**Proteins released by human LN18 glioma cells into serum-free medium (1 to 257 of 514)**

LN18 is a human glioblastoma cell line. Its proteins were collected from conditioned serum-free culture medium, precipitated, digested with trypsin and identified by label-free LC-MS/MS. The result is the set of proteins the cells secrete or shed.

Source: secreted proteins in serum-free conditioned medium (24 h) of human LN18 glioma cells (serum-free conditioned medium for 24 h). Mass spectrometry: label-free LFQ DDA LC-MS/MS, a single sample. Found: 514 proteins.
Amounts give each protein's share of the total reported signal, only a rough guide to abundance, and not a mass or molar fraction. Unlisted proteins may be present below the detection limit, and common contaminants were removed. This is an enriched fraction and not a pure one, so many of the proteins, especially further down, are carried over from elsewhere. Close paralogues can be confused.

1. COL6A3 (Collagen alpha-3(VI) chain)	5.2%
2. GAPDH (Glyceraldehyde-3-phosphate dehydrogenase)	5%
3. IGFBP5 (Insulin-like growth factor-binding protein 5)	4.7%
4. ACTG1/ACTB (Actin, cytoplasmic 2)	3.4%
5. LGALS3BP (Galectin-3-binding protein)	3.3%
6. ENO1 (Alpha-enolase)	2.7%
7. TGFBI (Transforming growth factor-beta-induced protein ig-h3)	2.4%
8. BGN (Biglycan)	1.9%
9. PFN1 (Profilin-1)	1.9%
10. LDHA (L-lactate dehydrogenase A chain)	1.8%
11. HSPA8 (Heat shock cognate 71 kDa protein)	1.6%
12. POSTN (Periostin)	1.6%
13. PGK1 (Phosphoglycerate kinase 1)	1.6%
14. PXDN (Peroxidasin homolog)	1.6%
15. FLNA (Filamin-A)	1.5%
16. HSP90AB1 (Heat shock protein HSP 90-beta)	1.4%
17. PPIA (Peptidyl-prolyl cis-trans isomerase A)	1.4%
18. TPI1 (Triosephosphate isomerase)	1.3%
19. FN1 (Fibronectin)	1.2%
20. H2AC14/H2AC12/H2AJ/… (Histone H2A type 1-J)	1.1%
21. G6PD (Glucose-6-phosphate 1-dehydrogenase)	1.1%
22. PKM (Pyruvate kinase PKM)	1.1%
23. COL6A1 (Collagen alpha-1(VI) chain)	0.92%
24. PGAM1 (Phosphoglycerate mutase 1)	0.91%
25. HSP90AA1 (Heat shock protein HSP 90-alpha)	0.88%
26. EEF2 (Elongation factor 2)	0.84%
27. PRDX1 (Peroxiredoxin-1)	0.84%
28. CD44 (CD44 antigen)	0.77%
29. H2BC13/H2BC14/H2BC15/… (Histone H2B type 1-L)	0.76%
30. CTSD (Cathepsin D)	0.73%
31. THBS1 (Thrombospondin-1)	0.72%
32. C4A (Complement C4-A)	0.71%
33. YWHAZ (14-3-3 protein zeta/delta)	0.71%
34. SPARC (SPARC)	0.7%
35. LAMB1 (Laminin subunit beta-1)	0.7%
36. C1R (Complement C1r subcomponent)	0.7%
37. ALDOA (Fructose-bisphosphate aldolase A)	0.66%
38. QSOX1 (Sulfhydryl oxidase 1)	0.66%
39. MMP13 (Collagenase 3)	0.64%
40. GPI (Glucose-6-phosphate isomerase)	0.63%
41. EEF1A1P5/EEF1A1 (Putative elongation factor 1-alpha-like 3)	0.62%
42. TIMP1 (Metalloproteinase inhibitor 1)	0.61%
43. COL12A1 (Collagen alpha-1(XII) chain)	0.61%
44. CLSTN1 (Calsyntenin-1)	0.6%
45. MDH2 (Malate dehydrogenase, mitochondrial)	0.58%
46. NID1 (Nidogen-1)	0.56%
47. TKT (Transketolase)	0.56%
48. PROCR (Endothelial protein C receptor)	0.56%
49. HSPA1B/HSPA1A (Heat shock 70 kDa protein 1B)	0.56%
50. MSN (Moesin)	0.56%
51. TUBB (Tubulin beta chain)	0.55%
52. LDHB (L-lactate dehydrogenase B chain)	0.53%
53. H4C1 (Histone H4)	0.5%
54. VIM (Vimentin)	0.49%
55. MMP2 (72 kDa type IV collagenase)	0.47%
56. UCHL1 (Ubiquitin carboxyl-terminal hydrolase isozyme L1)	0.46%
57. PPIB (Peptidyl-prolyl cis-trans isomerase B)	0.45%
58. CFL1 (Cofilin-1)	0.45%
59. PLOD2 (Procollagen-lysine,2-oxoglutarate 5-dioxygenase 2)	0.43%
60. ACTN4 (Alpha-actinin-4)	0.42%
61. TXN (Thioredoxin)	0.42%
62. PLOD1 (Procollagen-lysine,2-oxoglutarate 5-dioxygenase 1)	0.37%
63. EEF1G (Elongation factor 1-gamma)	0.36%
64. COL3A1 (Collagen alpha-1(III) chain)	0.36%
65. AGRN (Agrin)	0.34%
66. AKR1A1 (Aldo-keto reductase family 1 member A1)	0.34%
67. FBN1 (Fibrillin-1)	0.31%
68. PLAT (Tissue-type plasminogen activator)	0.31%
69. PTBP1 (Polypyrimidine tract-binding protein 1)	0.31%
70. MFAP4 (Microfibril-associated glycoprotein 4)	0.29%
71. HNRNPA2B1 (Heterogeneous nuclear ribonucleoproteins A2/B1)	0.28%
72. EIF4A1/EIF4A2 (Eukaryotic initiation factor 4A-I)	0.28%
73. PCOLCE (Procollagen C-endopeptidase enhancer 1)	0.28%
74. GANAB (Neutral alpha-glucosidase AB)	0.26%
75. LAMC1 (Laminin subunit gamma-1)	0.26%
76. TGFB2 (Transforming growth factor beta-2 proprotein)	0.26%
77. GSTP1 (Glutathione S-transferase P)	0.26%
78. CPE (Carboxypeptidase E)	0.24%
79. HNRNPD (Heterogeneous nuclear ribonucleoprotein D0)	0.24%
80. PLEC (Plectin)	0.24%
81. TAGLN2 (Transgelin-2)	0.23%
82. TALDO1 (Transaldolase)	0.23%
83. FASN (Fatty acid synthase)	0.22%
84. NUCB1 (Nucleobindin-1)	0.21%
85. GDI2 (Rab GDP dissociation inhibitor beta)	0.21%
86. WARS1 (Tryptophan--tRNA ligase, cytoplasmic)	0.21%
87. PRSS23 (Serine protease 23)	0.2%
88. AHCY (Adenosylhomocysteinase)	0.2%
89. YWHAE (14-3-3 protein epsilon)	0.2%
90. PDGFD (Platelet-derived growth factor D)	0.19%
91. DAG1 (Dystroglycan 1)	0.19%
92. NME2/NME2P1 (Nucleoside diphosphate kinase B)	0.19%
93. EIF5A/EIF5A2/EIF5AL1 (Eukaryotic translation initiation factor 5A-1)	0.19%
94. PCBP2 (Poly(rC)-binding protein 2)	0.18%
95. PCNA (Proliferating cell nuclear antigen)	0.18%
96. STIP1 (Stress-induced-phosphoprotein 1)	0.18%
97. FBLN1 (Fibulin-1)	0.18%
98. AKR1B10 (Aldo-keto reductase family 1 member B10)	0.18%
99. TPT1 (Translationally-controlled tumor protein)	0.18%
100. MYH9 (Myosin-9)	0.17%
101. RPSA (Small ribosomal subunit protein uS2)	0.17%
102. PSAP (Prosaposin)	0.17%
103. LAMA4 (Laminin subunit alpha-4)	0.17%
104. CSE1L (Exportin-2)	0.17%
105. DDX39B/DDX39A (Spliceosome RNA helicase DDX39B)	0.17%
106. COL6A2 (Collagen alpha-2(VI) chain)	0.17%
107. NQO1 (NAD(P)H dehydrogenase [quinone] 1)	0.16%
108. PLOD3 (Multifunctional procollagen lysine hydroxylase and glycosyltransferase LH3)	0.16%
109. XPO1 (Exportin-1)	0.16%
110. MMP3 (Stromelysin-1)	0.15%
111. PARK7 (Parkinson disease protein 7)	0.15%
112. HSPA9 (Stress-70 protein, mitochondrial)	0.15%
113. CHID1 (Chitinase domain-containing protein 1)	0.15%
114. TUBA1B/TUBA1C/TUBA1A/… (Tubulin alpha-1B chain)	0.15%
115. EMILIN1 (EMILIN-1)	0.14%
116. HNRNPAB (Heterogeneous nuclear ribonucleoprotein A/B)	0.14%
117. GOT2 (Aspartate aminotransferase, mitochondrial)	0.14%
118. APP (Amyloid-beta precursor protein)	0.14%
119. LMNA (Prelamin-A/C)	0.14%
120. LGALS1 (Galectin-1)	0.14%
121. VCL (Vinculin)	0.13%
122. KPNB1 (Importin subunit beta-1)	0.13%
123. PGD (6-phosphogluconate dehydrogenase, decarboxylating)	0.13%
124. COL18A1 (Collagen alpha-1(XVIII) chain)	0.13%
125. HNRNPC (Heterogeneous nuclear ribonucleoproteins C1/C2)	0.13%
126. VCP (Transitional endoplasmic reticulum ATPase)	0.13%
127. CTSC (Dipeptidyl peptidase 1)	0.12%
128. MMP1 (Interstitial collagenase)	0.12%
129. ANP32B (Acidic leucine-rich nuclear phosphoprotein 32 family member B)	0.12%
130. PRDX3 (Thioredoxin-dependent peroxide reductase, mitochondrial)	0.12%
131. NAP1L1 (Nucleosome assembly protein 1-like 1)	0.12%
132. B2M (Beta-2-microglobulin)	0.12%
133. FLNB (Filamin-B)	0.12%
134. SEMA3A (Semaphorin-3A)	0.12%
135. OLA1 (Obg-like ATPase 1)	0.12%
136. HNRNPL (Heterogeneous nuclear ribonucleoprotein L)	0.12%
137. NEO1 (Neogenin)	0.11%
138. NCL (Nucleolin)	0.11%
139. CBR1 (Carbonyl reductase [NADPH] 1)	0.11%
140. ANXA5 (Annexin A5)	0.11%
141. AKR1B1 (Aldo-keto reductase family 1 member B1)	0.1%
142. CLSTN3 (Calsyntenin-3)	0.1%
143. CLTC (Clathrin heavy chain 1)	0.1%
144. PRDX6 (Peroxiredoxin-6)	0.1%
145. TXNRD1 (Thioredoxin reductase 1, cytoplasmic)	0.099%
146. TPP1 (Tripeptidyl-peptidase 1)	0.097%
147. HNRNPK (Heterogeneous nuclear ribonucleoprotein K)	0.096%
148. PABPC1 (Polyadenylate-binding protein 1)	0.096%
149. TIMP2 (Metalloproteinase inhibitor 2)	0.095%
150. COL5A2 (Collagen alpha-2(V) chain)	0.095%
151. AKR1C2 (Aldo-keto reductase family 1 member C2)	0.093%
152. MYL6 (Myosin light polypeptide 6)	0.092%
153. RAN (GTP-binding nuclear protein Ran)	0.092%
154. PCBP1 (Poly(rC)-binding protein 1)	0.092%
155. PROS1 (Vitamin K-dependent protein S)	0.091%
156. HNRNPA1/HNRNPA1L2 (Heterogeneous nuclear ribonucleoprotein A1)	0.09%
157. UBA1 (Ubiquitin-like modifier-activating enzyme 1)	0.09%
158. IGFBP7 (Insulin-like growth factor-binding protein 7)	0.089%
159. HIBADH (3-hydroxyisobutyrate dehydrogenase, mitochondrial)	0.089%
160. SYNCRIP (Heterogeneous nuclear ribonucleoprotein Q)	0.088%
161. LOXL2 (Lysyl oxidase homolog 2)	0.088%
162. FUCA2 (Plasma alpha-L-fucosidase)	0.087%
163. HMGB1 (High mobility group protein B1)	0.087%
164. SET/SETSIP (Protein SET)	0.084%
165. MINPP1 (Multiple inositol polyphosphate phosphatase 1)	0.084%
166. TLN1 (Talin-1)	0.084%
167. RPS17 (Small ribosomal subunit protein eS17)	0.083%
168. NPM1 (Nucleophosmin)	0.083%
169. PA2G4 (Proliferation-associated protein 2G4)	0.082%
170. STC1 (Stanniocalcin-1)	0.081%
171. HTRA1 (Serine protease HTRA1)	0.081%
172. RPS16 (Small ribosomal subunit protein uS9)	0.081%
173. ADAMTS1 (A disintegrin and metalloproteinase with thrombospondin motifs 1)	0.08%
174. ATP6AP1 (V-type proton ATPase subunit S1)	0.08%
175. ANXA2/ANXA2P2 (Annexin A2)	0.077%
176. COL7A1 (Collagen alpha-1(VII) chain)	0.077%
177. WDR1 (WD repeat-containing protein 1)	0.077%
178. C1S (Complement C1s subcomponent)	0.076%
179. ERAP2 (Endoplasmic reticulum aminopeptidase 2)	0.075%
180. MIF (Macrophage migration inhibitory factor)	0.075%
181. YWHAG (14-3-3 protein gamma)	0.073%
182. PSME2 (Proteasome activator complex subunit 2)	0.072%
183. PAICS (Bifunctional phosphoribosylaminoimidazole carboxylase/phosphoribosylaminoimidazole succinocarboxamide synthetase)	0.072%
184. CCT8 (T-complex protein 1 subunit theta)	0.07%
185. ARHGDIA (Rho GDP-dissociation inhibitor 1)	0.07%
186. GARS1 (Glycine--tRNA ligase)	0.07%
187. IPO7 (Importin-7)	0.069%
188. RPLP2 (Large ribosomal subunit protein P2)	0.068%
189. ERAP1 (Endoplasmic reticulum aminopeptidase 1)	0.068%
190. PAM (Peptidyl-glycine alpha-amidating monooxygenase)	0.067%
191. ALDOC (Fructose-bisphosphate aldolase C)	0.066%
192. AARS1 (Alanine--tRNA ligase, cytoplasmic)	0.064%
193. HEXB (Beta-hexosaminidase subunit beta)	0.064%
194. CENPF (Centromere protein F)	0.063%
195. G3BP1 (Ras GTPase-activating protein-binding protein 1)	0.063%
196. ATP6AP2 (Renin receptor)	0.062%
197. VAPA (Vesicle-associated membrane protein-associated protein A)	0.061%
198. RPLP0 (Large ribosomal subunit protein uL10)	0.061%
199. CCT3 (T-complex protein 1 subunit gamma)	0.061%
200. NPEPPS (Puromycin-sensitive aminopeptidase)	0.061%
201. LTA4H (Leukotriene A-4 hydrolase)	0.061%
202. CYCS (Cytochrome c)	0.06%
203. DPYSL2 (Dihydropyrimidinase-related protein 2)	0.059%
204. ACTN1 (Alpha-actinin-1)	0.059%
205. SLC3A2 (Amino acid transporter heavy chain SLC3A2)	0.058%
206. FSTL1 (Follistatin-related protein 1)	0.058%
207. TFPI (Tissue factor pathway inhibitor)	0.058%
208. GSN (Gelsolin)	0.058%
209. CCT4 (T-complex protein 1 subunit delta)	0.057%
210. PLAU (Urokinase-type plasminogen activator)	0.056%
211. B4GALT1 (Beta-1,4-galactosyltransferase 1)	0.056%
212. KHSRP (Far upstream element-binding protein 2)	0.056%
213. CLIC4 (Chloride intracellular channel protein 4)	0.056%
214. PLS3 (Plastin-3)	0.056%
215. PNP (Purine nucleoside phosphorylase)	0.055%
216. AXL (Tyrosine-protein kinase receptor UFO)	0.055%
217. RPS19 (Small ribosomal subunit protein eS19)	0.054%
218. IGFBP2 (Insulin-like growth factor-binding protein 2)	0.053%
219. C1QBP (Complement component 1 Q subcomponent-binding protein, mitochondrial)	0.053%
220. TPM3 (Tropomyosin alpha-3 chain)	0.052%
221. LUM (Lumican)	0.052%
222. QARS1 (Glutamine--tRNA ligase)	0.052%
223. AKR1C1 (Aldo-keto reductase family 1 member C1)	0.051%
224. NAMPT (Nicotinamide phosphoribosyltransferase)	0.05%
225. DUSP3 (Dual specificity protein phosphatase 3)	0.05%
226. RACK1 (Small ribosomal subunit protein RACK1)	0.049%
227. NAGLU (Alpha-N-acetylglucosaminidase)	0.048%
228. ARCN1 (Coatomer subunit delta)	0.048%
229. NDRG1 (Protein NDRG1)	0.048%
230. AP2B1 (AP-2 complex subunit beta)	0.048%
231. H1-2/H1-4/H1-3 (Histone H1.2)	0.047%
232. RPS18 (Small ribosomal subunit protein uS13)	0.047%
233. ILF3 (Interleukin enhancer-binding factor 3)	0.047%
234. HPRT1 (Hypoxanthine-guanine phosphoribosyltransferase)	0.047%
235. ARF1/ARF3 (ADP-ribosylation factor 1)	0.046%
236. RBBP7/RBBP4 (Histone-binding protein RBBP7)	0.046%
237. VASN (Vasorin)	0.045%
238. H3C15/H3-4/H3-3A/… (Histone H3.2)	0.045%
239. HNRNPU (Heterogeneous nuclear ribonucleoprotein U)	0.044%
240. EIF2S1 (Eukaryotic translation initiation factor 2 subunit 1)	0.044%
241. SDF4 (45 kDa calcium-binding protein)	0.044%
242. IPO5 (Importin-5)	0.043%
243. CLEC11A (C-type lectin domain family 11 member A)	0.042%
244. SF3B3 (Splicing factor 3B subunit 3)	0.042%
245. TCP1 (T-complex protein 1 subunit alpha)	0.041%
246. ECH1 (Delta(3,5)-Delta(2,4)-dienoyl-CoA isomerase, mitochondrial)	0.041%
247. EIF3B (Eukaryotic translation initiation factor 3 subunit B)	0.041%
248. NUDC (Nuclear migration protein nudC)	0.04%
249. UBE2V1/UBE2V2 (Ubiquitin-conjugating enzyme E2 variant 1)	0.04%
250. GOT1 (Aspartate aminotransferase, cytoplasmic)	0.04%
251. ACLY (ATP-citrate synthase)	0.04%
252. SND1 (Staphylococcal nuclease domain-containing protein 1)	0.039%
253. P4HB (Protein disulfide-isomerase)	0.039%
254. SFPQ (Splicing factor, proline- and glutamine-rich)	0.039%
255. CRTAP (Cartilage-associated protein)	0.038%
256. EIF3M (Eukaryotic translation initiation factor 3 subunit M)	0.038%
257. CHI3L1 (Chitinase-3-like protein 1)	0.038%

Secreted matrix proteins rank near the top, including collagen VI alpha-3, IGFBP5, biglycan, periostin and TGFBI. Many cytoplasmic proteins also rank high: GAPDH, enolase, lactate dehydrogenase, HSC70 and histones. This suggests a sizeable contribution from lysed cells or released vesicles, so high rank here does not by itself mean active secretion.